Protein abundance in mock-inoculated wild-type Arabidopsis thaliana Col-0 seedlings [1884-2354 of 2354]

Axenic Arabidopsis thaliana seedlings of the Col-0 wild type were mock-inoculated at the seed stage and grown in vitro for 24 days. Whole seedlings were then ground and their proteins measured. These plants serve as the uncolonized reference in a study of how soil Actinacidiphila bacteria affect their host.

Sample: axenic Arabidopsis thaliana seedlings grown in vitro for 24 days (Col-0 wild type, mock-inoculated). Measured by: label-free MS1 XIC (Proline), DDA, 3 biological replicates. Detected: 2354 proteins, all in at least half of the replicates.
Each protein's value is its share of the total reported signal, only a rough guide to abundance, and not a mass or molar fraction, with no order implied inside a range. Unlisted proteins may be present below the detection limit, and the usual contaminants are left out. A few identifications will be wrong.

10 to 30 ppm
Probable acyl-activating enzyme 5, peroxisomal (AAE5); Acetate/butyrate--CoA ligase AAE7, peroxisomal (AAE7); ABC transporter F family member 3 (ABCF3); Iron-sulfur cluster assembly SufBD family protein ABCI8, chloroplastic (ABCI8); Putative calcium-transporting ATPase 11, plasma membrane-type (ACA11); Arogenate dehydratase/prephenate dehydratase 2, chloroplastic (ADT2); Aldehyde dehydrogenase family 3 member F1 (ALDH3F1); AP-4 complex subunit mu (AP4M); Anthranilate synthase alpha subunit 2, chloroplastic (ASA2); Ubiquitin-like modifier-activating enzyme 5 (At1g05350); Tropinone reductase homolog At1g07440 (At1g07440); NAD(P)-binding Rossmann-fold superfamily protein (At1g09500); NADH dehydrogenase [ubiquinone] iron-sulfur protein 8-B, mitochondrial (At1g16700); Thioredoxin superfamily protein (At1g21350); Probable methyltransferase PMT24 (At1g29470); GDSL esterase/lipase At1g29660 (At1g29660); GDSL esterase/lipase At1g33811 (At1g33811); ATP-dependent protease La (LON) domain protein (At1g35340); Saccharopine dehydrogenase (At1g50450); homolog of nucleolar protein NOP56 (At1g56110); unknown protein (At1g63610); Arginine--tRNA ligase, cytoplasmic (At1g66530).
Toll-Interleukin-Resistance (TIR) domain-containing protein (At1g72910); alpha/beta-Hydrolases superfamily protein (At1g74640); Sugar transporter ERD6-like 6 (At1g75220); Prolyl oligopeptidase family protein (At1g76140); Carboxyvinyl-carboxyphosphonate phosphorylmutase, chloroplastic (At1g77060); Molecular chaperone Hsp40/DnaJ family protein (At1g80030); SPFH/Band 7/PHB domain-containing membrane-associated protein family (At2g03510); Translocon-associated protein subunit alpha (At2g21160); unknown protein. (At2g26340); Tropinone reductase homolog At2g29290 (At2g29290); Haloacid dehalogenase-like hydrolase domain-containing protein At2g33255 (At2g33255); RNA-binding (RRM/RBD/RNP motifs) family protein (At2g33410); Protein transport protein Sec61 subunit beta (At2g45070); NPL4-like protein 2 (At2g47970); Putative H/ACA ribonucleoprotein complex subunit 1-like protein 1 (At3g03920); FAD/NAD(P)-binding oxidoreductase family protein (At3g04650); Tetratricopeptide repeat (TPR)-like superfamily protein (At3g05625); Fes1A (At3g09350); GDSL esterase/lipase At3g14220 (At3g14220); GroES-like zinc-binding alcohol dehydrogenase family protein (At3g15090); Dihydroxyacetone kinase (At3g17770); cell wall-plasma membrane linker protein (At3g22120).
Probable methyltransferase PMT1 (At3g23300); Protein kinase superfamily protein (At3g24190); UPF0496 protein At3g28270 (At3g28270); Histidine--tRNA ligase, chloroplastic/mitochondrial (At3g46100); Tubulin binding cofactor C domain-containing protein (At3g57890); Nucleic acid-binding, OB-fold-like protein (At3g59980); Protein WHAT'S THIS FACTOR 1 homolog, chloroplastic (At4g01037); Protein of unknown function, DUF538 (At4g02370); Phenazine biosynthesis PhzC/PhzF protein (At4g02860); malonyl-CoA decarboxylase family protein (At4g04320); Uncharacterized protein At4g14100 (At4g14100); Bifunctional inhibitor/lipid-transfer protein/seed storage 2S albumin superfamily protein (At4g22513); Alkaline-phosphatase-like family protein (At4g29680); Glucan endo-1,3-beta-glucosidase 5 (At4g31140); phosphoadenosine phosphosulfate (PAPS) reductase family protein (At5g03430); Uncharacterized protein At5g03900, chloroplastic (At5g03900); Zn-dependent exopeptidases superfamily protein (At5g04710); NADH dehydrogenase [ubiquinone] iron-sulfur protein 7, mitochondrial (At5g11770); Proteasome component (PCI) domain protein (At5g15610); NAD(P)-binding Rossmann-fold superfamily protein (At5g15910); Putative 4-hydroxy-4-methyl-2-oxoglutarate aldolase 2 (At5g16450); Mevalonate kinase (At5g27450).
P-loop containing nucleoside triphosphate hydrolases superfamily protein (At5g35970); Putative ion channel POLLUX-like 2 (At5g43745); Berberine bridge enzyme-like 24 (At5g44380); Glutathione S-transferase family protein (At5g45020); HAD-superfamily hydrolase, subfamily IG, 5'-nucleotidase (At5g48960); Transport protein particle (TRAPP) component (At5g54750); NAD(P)-binding Rossmann-fold superfamily protein (At5g58490); GroES-like zinc-binding alcohol dehydrogenase family protein (At5g61510); unknown protein (At5g62140); Probable protein phosphatase 2C 80 (At5g66720); Serine/threonine protein phosphatase 2A regulatory subunit B''beta (B''BETA); Lipoamide acyltransferase component of branched-chain alpha-keto acid dehydrogenase complex, mitochondrial (BCE2); Protein BOLA4, chloroplastic/mitochondrial (BOLA4); Probable beta-D-xylosidase 7 (BXL7); Cycloartenol synthase (CAS1); Cytidine deaminase 1 (CDA1); Protein CDI (CDI); Protein ECERIFERUM 2 (CER2); Chalcone synthase (CHS); Alkaline/neutral invertase CINV1 (CINV1); Calcium-dependent protein kinase 11 (CPK11); COP9 signalosome complex subunit 3 (CSN3).
Carboxyl-terminal-processing peptidase 1, chloroplastic (CTPA1); Amine oxidase [copper-containing] zeta, peroxisomal (CuAOzeta); Cytochrome P450 83B1 (CYP83B1); Dihydrodipicolinate reductase-like protein CRR1, chloroplastic (DAPB3); Dirigent protein 6 (DIR6); Protein DJ-1 homolog D (DJ1D); Phragmoplastin DRP1E (DRP1E); DNA damage-repair/toleration protein DRT102 (DRT102); Mannosylglycoprotein endo-beta-mannosidase (EBM); Very-long-chain enoyl-CoA reductase (ECR); Valine--tRNA ligase, chloroplastic/mitochondrial 2 (EMB2247); ER membrane protein complex subunit 8/9 homolog (EMB2731); Pentatricopeptide repeat-containing protein At3g06430, chloroplastic (EMB2750); Dehydrin ERD14 (ERD14); Ferrochelatase-2, chloroplastic (FC2); Fasciclin-like arabinogalactan protein 2 (FLA2); Flowering locus K homology domain (FLK); Fructokinase-like 2, chloroplastic (FLN2); Flavonol synthase/flavanone 3-hydroxylase (FLS1); Ferredoxin-thioredoxin reductase catalytic chain, chloroplastic (FTRC); Alpha-L-fucosidase 2 (FUC95A); Phytochrome-associated serine/threonine-protein phosphatase 1 (FYPP1).
Glucose-6-phosphate 1-dehydrogenase 6, cytoplasmic (G6PD6); AP-1 complex subunit gamma-1 (GAMMA-ADR); Gamma-glutamylcyclotransferase 2-3 (GGCT2;3); Germin-like protein subfamily 2 member 1 (GLP4); Hydroxyacylglutathione hydrolase cytoplasmic (GLX2-2); Probable hydroxyacylglutathione hydrolase 2, chloroplastic (GLX2-4); Persulfide dioxygenase ETHE1 homolog, mitochondrial (GLY3); GCN5-related N-acetyltransferase 8 (GNAT8); Glutathione S-transferase U1 (GSTU1); Glutathione S-transferase U8 (GSTU8); Tetrapyrrole-binding protein, chloroplastic (GUN4); DNA gyrase subunit A, chloroplastic/mitochondrial (GYRA); Zinc finger BED domain-containing protein DAYSLEEPER (HAT); Hypersensitive-induced response protein 2 (HIR2); Probable thiol methyltransferase 2 (HOL3); Hsp70-Hsp90 organizing protein 1 (HOP1); Leucine-rich repeat receptor protein kinase HPCA1 (HPCA1); 4-hydroxyphenylpyruvate dioxygenase (HPD); Homoserine kinase (HSK); Translation initiation factor IF3-4, chloroplastic (IF3-4); Protein ILITYHIA (ILA); Importin subunit alpha-4 (IMPA4).
Jacalin-related lectin 11 (JAL11); 3-ketoacyl-CoA thiolase 1, peroxisomal (KAT1); 2-dehydro-3-deoxyphosphooctonate aldolase 1 (KDSA1); L-galactose dehydrogenase (LGALDH); Methylcrotonoyl-CoA carboxylase subunit alpha, mitochondrial (MCCA); Methylcrotonoyl-CoA carboxylase beta chain, mitochondrial (MCCB); Mitochondrial Rho GTPase 1 (MIRO1); Multiple organellar RNA editing factor 8, chloroplastic/mitochondrial (MORF8); Probable steroid-binding protein 3 (MP3); Mitochondrial pyruvate carrier 4 (MPC4); Membrane steroid-binding protein 1 (MSBP1); WD-40 repeat-containing protein MSI4 (MSI4); Transcription termination factor MTERF4, chloroplastic (MTERF4); Diphosphomevalonate decarboxylase MVD1, peroxisomal (MVD1); Protein NCA1 (NCA1); NADH-ubiquinone oxidoreductase chain 5 (ND5); NAD(P)H-quinone oxidoreductase subunit J, chloroplastic (ndhJ); NDR1/HIN1-like protein 3 (NHL3); Probable nucleolar protein 5-1 (NOP5-1); NAP1-related protein 2 (NRP2); Outer envelope protein 80, chloroplastic (OEP80); Dolichyl-diphosphooligosaccharide--protein glycosyltransferase subunit 1A (OST1A).
Phenylalanine ammonia-lyase 3 (PAL3); Probable inactive purple acid phosphatase 29 (PAP29); Phytyl ester synthase 1, chloroplastic (PES1); Peroxisomal membrane protein 11B (PEX11B); Photosynthetic NDH subunit of lumenal location 2, chloroplastic (PNSL2); Peptide chain release factor PrfB1, chloroplastic (PRFB1); Pre-mRNA-processing factor 19 homolog 2 (PRP19B); Ribose-phosphate pyrophosphokinase 2, chloroplastic (PRS2); Probable glucan 1,3-alpha-glucosidase (PSL5); Protein PLASTID TRANSCRIPTIONALLY ACTIVE 10 (PTAC10); Phosphoribosylformylglycinamidine cyclo-ligase, chloroplastic (PUR5); Nicotinate-nucleotide pyrophosphorylase [carboxylating], chloroplastic (QPT); RAN GTPase-activating protein 2 (RANGAP2); NEDD8-conjugating enzyme Ubc12 (RCE1); Cysteine protease RD19A (RD19A); DEAD-box ATP-dependent RNA helicase 14 (RH14); Pyruvate, phosphate dikinase regulatory protein 2 (RP2); 26S proteasome non-ATPase regulatory subunit 13 homolog B (RPN9B); Small ribosomal subunit protein eS21y (RPS21C); Small ribosomal subunit protein bTHXc (RPS31); Glycine-rich RNA-binding protein RZ1C (RZ1C); Phosphoinositide phosphatase SAC7 (SAC7).
Serine carboxypeptidase-like 35 (SCPL35); Serine carboxypeptidase-like 42 (SCPL42); Tropinone reductase homolog At2g29360 (SDR); Short-chain dehydrogenase/reductase SDRA (SDRA); Protein transport protein SEC13 homolog B (SEC13B); Protein transport protein SEC23 F (SEC23F); Galactolipid galactosyltransferase SFR2, chloroplastic (SFR2); Protein SGT1 homolog B (SGT1B); 24-methylenesterol C-methyltransferase 2 (SMT2); Sucrose nonfermenting 4-like protein (SNF4); Signal recognition particle subunit SRP54 3 (SRP-54C); Rhodanese-like domain-containing protein 11, chloroplastic (STR11); Sucrose synthase 1 (SUS1); Protein TIC 40, chloroplastic (TIC40); Two pore calcium channel protein 1 (TPC1); Ubiquitin carboxyl-terminal hydrolase 2 (UCH2); Ubiquitin-conjugating enzyme E2 variant 1C (UEV1C); UDP-glycosyltransferase 74B1 (UGT74B1); UDP-glycosyltransferase 87A2 (UGT87A2); Enhancer of mRNA-decapping protein 4 (VCS); V-type proton ATPase subunit c2 (VHA-c2); Tocopherol cyclase, chloroplastic (VTE1).
Protein EXPORTIN 1A (XPO1); Protein Ycf2 (ycf2-A); YlmG homolog protein 1-1, chloroplastic (YLMG1-1).

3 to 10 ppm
Indole-3-acetaldehyde oxidase (AAO2); Protein ACTIVITY OF BC1 COMPLEX KINASE 8, chloroplastic (ABC1K8); ABC transporter B family member 4 (ABCB4); ABC transporter F family member 1 (ABCF1); ABC transporter F family member 4 (ABCF4); Acetyl-CoA carboxylase 1 (ACC1); Acyl carrier protein 1, chloroplastic (ACP1); Actin-depolymerizing factor 1 (ADF1); Protein argonaute 1 (AGO1); Acetolactate synthase small subunit 2, chloroplastic (AHASS2); Aspartokinase 2, chloroplastic (AK2); PHD finger protein ALFIN-LIKE 4 (AL4); AMP deaminase (AMPD); Annexin D4 (ANN4); AP-1 complex subunit mu-2 (AP1M2); Probable membrane metalloprotease ARASP2, chloroplastic (ARASP2); Actin-related protein 4 (ARP4); Alpha-L-arabinofuranosidase 1 (ASD1).
1-aminocyclopropane-1-carboxylate oxidase homolog 3 (At1g06650); Peptidyl-tRNA hydrolase, chloroplastic (At1g18440); ARM repeat superfamily protein (At1g23180); Rubisco methyltransferase family protein (At1g24610); Pentatricopeptide repeat-containing protein At1g26460, mitochondrial (At1g26460); Metallo-hydrolase/oxidoreductase superfamily protein (At1g29700); AP-4 complex subunit epsilon (At1g31730); Protein of unknown function (DUF760) (At1g32160); L-Aspartase-like family protein (At1g36280); Small ribosomal subunit protein mS78 (rPPR3a) (At1g55890); Peptidase C15, pyroglutamyl peptidase I-like (At1g56700); Phosphoglycerate mutase-like protein 2 (At1g58280); RNA-binding (RRM/RBD/RNP motifs) family protein (At1g60000); formyltransferase, putative (At1g66520); Nuclear transport factor 2 (NTF2) family protein (At1g71480); NAD(P)-binding Rossmann-fold superfamily protein (At1g72640); eukaryotic translation initiation factor 2 (eIF-2) family protein (At1g76810); At1g77122 (At1g77122).
nonsense-mediated mRNA decay NMD3 family protein (At2g03820); Nucleic acid-binding, OB-fold-like protein (At2g04520); SH3 domain-containing protein (At2g07360); UPF0548 protein At2g17695 (At2g17695); Thioredoxin domain-containing protein 9 homolog (At2g18990); NAD(P)-binding Rossmann-fold superfamily protein (At2g33590); Tyrosine--tRNA ligase 1, cytoplasmic (At2g33840); catalytics (At2g35450); unknown protein (At2g35810); unknown protein (At2g35830); Tetratricopeptide repeat (TPR)-like superfamily protein (At2g37400); unknown protein (At2g41950); Endochitinase At2g43620 (At2g43620); Domain of unknown function (DUF3598) (At2g44760); Uclacyanin-2 (At2g44790); Probable pre-mRNA-splicing factor ATP-dependent RNA helicase DEAH3 (At2g47250); Universal stress protein A-like protein (At3g01520); Probable inactive receptor kinase At3g02880 (At3g02880).
endoribonucleases (At3g04480); FAD/NAD(P)-binding oxidoreductase family protein (At3g09580); Small ribosomal subunit protein mS79 (rPPR3b) (At3g13160); Transducin/WD40 repeat-like superfamily protein (At3g15610); Pectin lyase-like superfamily protein (At3g16850); Domain of unknown function (DUF1995) (At3g20680); Sucrase/ferredoxin-like family protein (At3g27570); Enoyl-[acyl-carrier-protein] reductase, mitochondrial (At3g45770); Importin beta-like SAD2 homolog (At3g59020); alpha/beta-Hydrolases superfamily protein (At4g02340); catalytics (At4g03200); cytochrome P450, family 706, subfamily A, polypeptide 5 (At4g12310); pectin methylesterase inhibitor 1 (At4g12390); Protein of unknown function DUF106, transmembrane (At4g12590); alpha/beta-Hydrolases superfamily protein (At4g12830); L-Aspartase-like family protein (At4g18440); Protein of unknown function (DUF1682) (At4g24330); Probable protein phosphatase 2C 62 (At4g33500).
Calcium-dependent lipid-binding (CaLB domain) family protein (At4g34150); Haloacid dehalogenase-like hydrolase (HAD) superfamily protein (At5g10460); Regulator of chromosome condensation (RCC1) family protein (At5g11580); FUNCTIONS IN: molecular_function unknown (At5g11680); Putative glycosyl hydrolase of unknown function (DUF1680) (At5g12950); unknown protein (At5g13560); Probable inactive receptor kinase At5g16590 (At5g16590); Anamorsin homolog (At5g18400); transferases (At5g19485); Peroxisomal membrane 22 kDa (Mpv17/PMP22) family protein (At5g19750); unknown protein (At5g23920); Germin-like protein subfamily 1 member 11 (At5g38940); HXXXD-type acyl-transferase family protein (At5g39080); signal recognition particle-related / SRP-related (At5g61970); ATP synthase subunit c, chloroplastic (atpH); BAG family molecular chaperone regulator 7 (BAG7); Methionine aminotransferase BCAT4 (BCAT4); Probable glucan endo-1,3-beta-glucosidase BG3 (BG3).
Beta-galactosidase 3 (BGAL3); Beta-galactosidase 6 (BGAL6); Beta-galactosidase 8 (BGAL8); Beta-glucosidase 8 (BGLU8); Brefeldin A-inhibited guanine nucleotide-exchange protein 3 (BIG3); Brefeldin A-inhibited guanine nucleotide-exchange protein 5 (BIG5); GTP-binding protein BRASSINAZOLE INSENSITIVE PALE GREEN 2, chloroplastic (BPG2); DExH-box ATP-dependent RNA helicase DExH12 (BRR2A); Serine/threonine-protein phosphatase BSL1 (BSL1); Serine/threonine-protein phosphatase BSL3 (BSL3); Vacuolar cation/proton exchanger 1 (CAX1); SNF1-related protein kinase regulatory subunit gamma-1-like (CBSCBS2); Pre-mRNA cleavage factor Im 25 kDa subunit 2 (CFIS2); Clp protease adapter protein ClpF, chloroplastic (CLPF); Probable calcium-binding protein CML49 (CML49); Calcium-dependent protein kinase 33 (CPK33); Putative cysteine-rich receptor-like protein kinase 9 (CRK9); S-sulfo-L-cysteine synthase (O-acetyl-L-serine-dependent), chloroplastic (CS26).
Carboxyl-terminal-processing peptidase 2, chloroplastic (CTPA2); Probable carboxylesterase 5 (CXE5); Cyclase-like protein 2 (CYCLASE2); Carotene epsilon-monooxygenase, chloroplastic (CYP97C1); Cytochrome B5 isoform D (CYTB5-D); Protein DCL homolog, chloroplastic (DCL); BAHD acyltransferase DCR (DCR); Protein DNA-DAMAGE INDUCIBLE 1 (DDI1); D-lactate dehydrogenase [cytochrome], mitochondrial (DLD); Alpha-dioxygenase 1 (DOX1); Phragmoplastin DRP1C (DRP1C); Ubiquitin domain-containing protein DSK2a (DSK2A); Ubiquitin domain-containing protein DSK2b (DSK2B); Enoyl-CoA delta isomerase 2, peroxisomal (ECI2); NEDD8-activating enzyme E1 catalytic subunit (ECR1); Probable zinc metalloprotease EGY1, chloroplastic (EGY1); Eukaryotic translation initiation factor isoform 4G-2 (EIF(ISO)4G2); Protein EARLY-RESPONSIVE TO DEHYDRATION 7, chloroplastic (ERD7).
Exocyst complex component EXO70A1 (EXO70A1); 3-ketoacyl-CoA synthase 10 (FDH); Ferritin-1, chloroplastic (FER1); Peptidyl-prolyl cis-trans isomerase FKBP17-2, chloroplastic (FKBP17-2); Peptidyl-prolyl cis-trans isomerase FKBP19, chloroplastic (FKBP19); Leucine-rich repeat protein FLOR 1 (FLR1); Folylpolyglutamate synthase (FPGS1); Probable inactive ATP-dependent zinc metalloprotease FTSHI 1, chloroplastic (FTSHI1); Heterodimeric geranylgeranyl pyrophosphate synthase small subunit, chloroplastic (GGR); Glucuronokinase 1 (GLCAK1); L-galactono-1,4-lactone dehydrogenase, mitochondrial (GLDH); Germin-like protein subfamily 3 member 1 (GLP1); Monothiol glutaredoxin-S17 (GRXS17); Glutathione S-transferase U13 (GSTU13); Glutathione S-transferase U27 (GSTU27); L-gulonolactone oxidase 2 (GULLO2); DNA gyrase subunit B, chloroplastic (GYRBC); Histone acetyltransferase type B catalytic subunit (HAG2).
7-hydroxymethyl chlorophyll a reductase, chloroplastic (HCAR); Thioredoxin-like protein HCF164, chloroplastic (HCF164); Histidine biosynthesis bifunctional protein hisIE, chloroplastic (HISN2); Bifunctional phosphatase IMPL2, chloroplastic (HISN7); High mobility group B protein 4 (HMGB4); 3-deoxy-manno-octulosonate cytidylyltransferase, mitochondrial (KDSB); SNF1-related protein kinase regulatory subunit gamma-1 (KING1); Endoglucanase 25 (KOR); Long chain acyl-CoA synthetase 1 (LACS1); Photosystem I chlorophyll a/b-binding protein 6, chloroplastic (LHCA6); Leucine aminopeptidase (LKHA4); Lon protease homolog 2, peroxisomal (LON2); Multicopper oxidase LPR2 (LPR2); Phosphoglucan phosphatase LSF1, chloroplastic (LSF1); Methyl-CpG-binding domain-containing protein 10 (MBD10); MDIS1-interacting receptor like kinase 2 (MIK2); Mitogen-activated protein kinase kinase 2 (MKK2); Mitogen-activated protein kinase 6 (MPK6).
Magnesium transporter MRS2-11, chloroplastic (MRS2-11); NAD kinase 2, chloroplastic (NADK2); Nuclear transcription factor Y subunit C-9 (NFYC9); NifU-like protein 4, mitochondrial (NIFU4); Nudix hydrolase 19, chloroplastic (NUDT19); Nudix hydrolase 7 (NUDT7); GTP-binding protein OBGC, chloroplastic (OBGL); 12-oxophytodienoate reductase 3 (OPR3); Oligopeptide transporter 3 (OPT3); N-(5'-phosphoribosyl)anthranilate isomerase 1, chloroplastic (PAI1); Pantothenate kinase 2 (PANK2); Pheophorbide a oxygenase, chloroplastic (PAO); Protein disulfide isomerase-like 1-3 (PDIL1-3); Protein disulfide-isomerase 2-3 (PDIL2-3); Peroxidase 50 (PER50); Peroxisome biogenesis protein 22 (PEX22); Prefoldin subunit 3 (PFD3); Universal stress protein PHOS32 (PHOS32).
Phototropin-1 (PHOT1); Phototropin-2 (PHOT2); Inorganic phosphate transporter 2-1, chloroplastic (PHT2-1); Probable aquaporin PIP2-6 (PIP2-6); Phosphoinositide phospholipase C 2 (PLC2); Patatin-like protein 2 (PLP2); Chloroplast processing peptidase (PLSP1); Protein PLASTID MOVEMENT IMPAIRED 1 (PMI1); Serine/threonine protein phosphatase 2A 55 kDa regulatory subunit B alpha isoform (PP2AB1); Serine/threonine protein phosphatase 2A 55 kDa regulatory subunit B beta isoform (PP2AB2); Pre-mRNA-processing factor 39-1 (PRP39-1); Protein PLASTID TRANSCRIPTIONALLY ACTIVE 14 (PTAC14); Protein disulfide isomerase pTAC5, chloroplastic (PTAC5); Beta-ureidopropionase (PYD3); Chaperonin-like RbcX protein 2, chloroplastic (RBCX2); DEAD-box ATP-dependent RNA helicase 50 (RH50); Heterogeneous nuclear ribonucleoprotein 1 (RNP1); Small ribosomal subunit protein uS12cz/uS12cy (rps12-A).
Root phototropism protein 2 (RPT2); Serine/arginine-rich splicing factor RS40 (RS40); Serine carboxypeptidase 24 (SCPL24); Serine carboxypeptidase-like 25 (SCPL25); Serine carboxypeptidase-like 29 (SCPL29); Serine carboxypeptidase-like 49 (SCPL49); Succinate dehydrogenase [ubiquinone] iron-sulfur subunit 1, mitochondrial (SDH2-1); 25.3 kDa vesicle transport protein SEC22-1 (SEC221); Protein transport protein SEC24 A (SEC24A); Protein transport protein SEC24 C (SEC24C); Exocyst complex component SEC6 (SEC6); Exocyst complex component SEC8 (SEC8); protein SLOW GREEN 1, chloroplastic (SG1); SEC1 family transport protein SLY1 (SLY1); Protein SUPPRESSOR OF QUENCHING 1, chloroplastic (SOQ1); Cytosolic sulfotransferase 11 (SOT11); Cytosolic sulfotransferase 18 (SOT18); BTB/POZ domain-containing protein SR1IP1 (SR1IP1).
Signal recognition particle 19 kDa protein (SRP19); Small ubiquitin-related modifier 2 (SUMO2); Syntaxin-71 (SYP71); Protein TEEBE (TEB); Short-chain dehydrogenase TIC 32, chloroplastic (TIC32); Thylakoid lumenal protein TL20.3, chloroplastic (TL20.3); Transmembrane 9 superfamily member 12 (TMN12); TOM1-like protein 3 (TOL3); Mitochondrial import receptor subunit TOM40-1 (TOM40-1); Arogenate dehydrogenase 2, chloroplastic (TYRAAT2); SUMO-conjugating enzyme UBC9 (UBC9); Ubiquitin carboxyl-terminal hydrolase 14 (UBP14); UDP-glycosyltransferase 76E11 (UGT76E11); UDP-glycosyltransferase 79B2 (UGT79B2); Urease accessory protein G (UREG); UDP-sugar pyrophosphorylase (USP); V-type proton ATPase subunit G1 (VHA-G1); Serine/threonine-protein kinase VIK (VIK).
Vacuolar protein sorting-associated protein 35A (VPS35A); D-ribulose kinase (XK1).

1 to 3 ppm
Nuclear cap-binding protein subunit 1 (ABH1); AP-2 complex subunit alpha-1 (ALPHA-ADR); Anthranilate synthase alpha subunit 1, chloroplastic (ASA1); transcription regulators (At1g02080); Lycopene beta/epsilon cyclase protein (At2g32640); appr-1-p processing enzyme family protein (At2g40600); Peptide-N4-(N-acetyl-beta-glucosaminyl)asparagine amidase A protein (At3g14920); Bifunctional inhibitor/lipid-transfer protein/seed storage 2S albumin superfamily protein (At4g12510); 16S rRNA processing protein RimM family (At5g46420); embryo defective 2737 (At5g53860); Sodium/pyruvate cotransporter BASS2, chloroplastic (BASS2); CLIP-associated protein (CLASP); Pentatricopeptide repeat-containing protein At5g42310, chloroplastic (CRP1); COP9 signalosome complex subunit 1 (CSN1).
Cullin-1 (CUL1); Early light-induced protein 1, chloroplastic (ELIP1); Early light-induced protein 2, chloroplastic (ELIP2); Protein EXORDIUM (EXO); Dihydroneopterin aldolase 2 (FOLB2); Probable cadmium/zinc-transporting ATPase HMA1, chloroplastic (HMA1); Probable acyl-CoA dehydrogenase IBR3 (IBR3); Lon protease homolog 1, mitochondrial (LON1); Protein MITOFERRINLIKE 1, chloroplastic (MFL1); NO-associated protein 1, chloroplastic/mitochondrial (NOA1); Guanine nucleotide-binding protein-like NSN1 (NSN1); Peroxidase 70 (PER70); Ribose-phosphate pyrophosphokinase 5, chloroplastic (PRS5); Serine carboxypeptidase-like 34 (SCPL34).
Cytosolic sulfotransferase 16 (SOT16); Protein TRIGALACTOSYLDIACYLGLYCEROL 3, chloroplastic (TGD3); UBP1-associated protein 2C (UBA2C); E3 ubiquitin-protein ligase UPL3 (UPL3).

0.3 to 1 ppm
Berberine bridge enzyme-like 10 (At1g30720); Flavonol 3-O-glucosyltransferase UGT71C4 (UGT71C4).